**Proteins of top-14-depleted human blood plasma after GELFrEE fractionation**

Human plasma depleted of its fourteen most abundant proteins was further separated by size using gel-eluted liquid fraction entrapment electrophoresis (GELFrEE), which divides proteins by molecular weight into liquid fractions. Each fraction was digested and analysed by shotgun LC-MS/MS, and spectral counts were summed across fractions. This is the material from which the study's intact N-glycopeptides were characterised.

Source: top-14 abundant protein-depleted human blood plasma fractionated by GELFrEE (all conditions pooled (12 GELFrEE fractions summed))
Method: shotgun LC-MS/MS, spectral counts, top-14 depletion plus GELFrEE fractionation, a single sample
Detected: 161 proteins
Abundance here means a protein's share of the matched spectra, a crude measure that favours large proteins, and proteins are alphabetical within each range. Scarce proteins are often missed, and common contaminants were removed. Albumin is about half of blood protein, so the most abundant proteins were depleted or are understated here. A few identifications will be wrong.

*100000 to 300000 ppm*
gene	protein
C3	Complement C3

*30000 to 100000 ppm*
symbol	name
ALB	Albumin
APOA1	Apolipoprotein A-I
C4A	Complement C4-A
CFH	Complement factor H
CP	Ceruloplasmin
GC	Vitamin D-binding protein
HPX	Hemopexin

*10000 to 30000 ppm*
symbol	name
AHSG	Alpha-2-HS-glycoprotein
AMBP	Protein AMBP
APOA4	Apolipoprotein A-IV
APOD	Apolipoprotein D
APOH	Beta-2-glycoprotein 1
AZGP1	Zinc-alpha-2-glycoprotein
C4BPA	C4b-binding protein alpha chain
CFB	Complement factor B
CLU	Clusterin
F2	Prothrombin
ITIH2	Inter-alpha-trypsin inhibitor heavy chain H2
ITIH4	Inter-alpha-trypsin inhibitor heavy chain H4
KNG1	Kininogen-1
PLG	Plasminogen
SERPINC1	Antithrombin-III

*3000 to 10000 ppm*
symbol	protein
A1BG	Alpha-1B-glycoprotein
AFM	Afamin
APCS	Serum amyloid P-component
APOA2	Apolipoprotein A-II
APOB	Apolipoprotein B-100
APOE	Apolipoprotein E
C1R	Complement C1r subcomponent
C1S	Complement C1s subcomponent
C5	Complement C5
C6	Complement component C6
C8A	Complement component C8 alpha chain
CFI	Complement factor I
FGA	Fibrinogen alpha chain
FGB	Fibrinogen beta chain
FGG	Fibrinogen gamma chain
FN1	Fibronectin
GSN	Gelsolin
HRG	Histidine-rich glycoprotein
ITIH1	Inter-alpha-trypsin inhibitor heavy chain H1
KLKB1	Plasma kallikrein
LRG1	Leucine-rich alpha-2-glycoprotein
PGLYRP2	N-acetylmuramoyl-L-alanine amidase
RBP4	Retinol-binding protein 4
SERPINA1	Alpha-1-antitrypsin
SERPINA3	Alpha-1-antichymotrypsin
SERPINF2	Alpha-2-antiplasmin
SERPING1	Plasma protease C1 inhibitor
TF	Serotransferrin
TTR	Transthyretin
VTN	Vitronectin

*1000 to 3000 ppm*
gene	description
A2M	Alpha-2-macroglobulin
AGT	Angiotensinogen
APOC3	Apolipoprotein C-III
APOF	Apolipoprotein F
APOL1	Apolipoprotein L1
ATRN	Attractin
C1QB	Complement C1q subcomponent subunit B
C1QC	Complement C1q subcomponent subunit C
C2	Complement C2
C4B	Complement C4-B
C4BPB	C4b-binding protein beta chain
C7	Complement component C7
C8B	Complement component C8 beta chain
C8G	Complement component C8 gamma chain
C9	Complement component C9
CD5L	CD5 antigen-like
CFHR1	Complement factor H-related protein 1
CFHR2	Complement factor H-related protein 2
CLEC3B	Tetranectin
ECM1	Extracellular matrix protein 1
F12	Coagulation factor XII
F13B	Coagulation factor XIII B chain
FCN3	Ficolin-3
FETUB	Fetuin-B
HGFAC	Hepatocyte growth factor activator serine protease
HP	Haptoglobin
IGHA1	Immunoglobulin heavy constant alpha 1
IGHA2	Immunoglobulin heavy constant alpha 2
IGHG1	Immunoglobulin heavy constant gamma 1
IGHG2	Immunoglobulin heavy constant gamma 2
IGLC2	Immunoglobulin lambda constant 2
ITIH3	Inter-alpha-trypsin inhibitor heavy chain H3
MBL2	Mannose-binding protein C
P0DOX7	Immunoglobulin kappa light chain
PON1	Serum paraoxonase/arylesterase 1
PROS1	Vitamin K-dependent protein S
SERPINA7	Thyroxine-binding globulin
SERPIND1	Heparin cofactor 2
SERPINF1	Pigment epithelium-derived factor

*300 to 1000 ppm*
gene	protein_name
ACTB	Actin, cytoplasmic 1
ADIPOQ	Adiponectin
APOC1	Apolipoprotein C-I
APOC2	Apolipoprotein C-II
APOM	Apolipoprotein M
C1QA	Complement C1q subcomponent subunit A
CA1	Carbonic anhydrase 1
CFD	Complement factor D
CFP	Properdin
CPB2	Carboxypeptidase B2
CPN1	Carboxypeptidase N catalytic chain
CPN2	Carboxypeptidase N subunit 2
F10	Coagulation factor X
F13A1	Coagulation factor XIII A chain
FBLN1	Fibulin-1
GPLD1	Phosphatidylinositol-glycan-specific phospholipase D
GPX3	Glutathione peroxidase 3
HABP2	Factor VII-activating protease
HPR	Haptoglobin-related protein
IGFALS	Insulin-like growth factor-binding protein complex acid labile subunit
IGFBP3	Insulin-like growth factor-binding protein 3
LGALS3BP	Galectin-3-binding protein
LUM	Lumican
ORM1	Alpha-1-acid glycoprotein 1
ORM2	Alpha-1-acid glycoprotein 2
PROC	Vitamin K-dependent protein C
SAA4	Serum amyloid A-4 protein
SERPINA4	Kallistatin
SERPINA5	Plasma serine protease inhibitor
SERPINA6	Corticosteroid-binding globulin
VWF	von Willebrand factor

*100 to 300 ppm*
gene_name	description
B2M	Beta-2-microglobulin
BCHE	Cholinesterase
CFHR4	Complement factor H-related protein 4
COMP	Cartilage oligomeric matrix protein
CRISP3	Cysteine-rich secretory protein 3
CRP	C-reactive protein
F9	Coagulation factor IX
FCGBP	IgGFc-binding protein
FCN2	Ficolin-2
GNPTG	N-acetylglucosamine-1-phosphotransferase subunit gamma
IGFBP2	Insulin-like growth factor-binding protein 2
IGKV2-40	Immunoglobulin kappa variable 2-40
LCAT	Phosphatidylcholine-sterol acyltransferase
LYZ	Lysozyme C
MASP1	Mannan-binding lectin serine protease 1
MASP2	Mannan-binding lectin serine protease 2
MST1	Hepatocyte growth factor-like protein
P0DOX6	Immunoglobulin mu heavy chain
PRG4	Proteoglycan 4
PROZ	Vitamin K-dependent protein Z
SELENOP	Selenoprotein P
SHBG	Sex hormone-binding globulin
SPP2	Secreted phosphoprotein 24

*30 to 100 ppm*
gene_name	protein
APOC4	Apolipoprotein C-IV
BTD	Biotinidase
C1RL	Complement C1r subcomponent-like protein
CD14	Monocyte differentiation antigen CD14
COLEC11	Collectin-11
DBH	Dopamine beta-hydroxylase
EFEMP1	EGF-containing fibulin-like extracellular matrix protein 1
F11	Coagulation factor XI
HBB	Hemoglobin subunit beta
IGF2	Insulin-like growth factor 2
PCOLCE	Procollagen C-endopeptidase enhancer 1
PON3	Serum paraoxonase/lactonase 3
PPBP	Platelet basic protein
SAA1	Serum amyloid A-1 protein
THBS1	Thrombospondin-1

Complement C3, albumin, ceruloplasmin and complement factor H rank highest, with apolipoproteins, serpins and complement components close behind. The list also reaches scarcer secreted proteins such as coagulation factor XII, GPI-specific phospholipase D, dopamine beta-hydroxylase and collectin-11. Counts summed over size fractions are only a rough guide to abundance.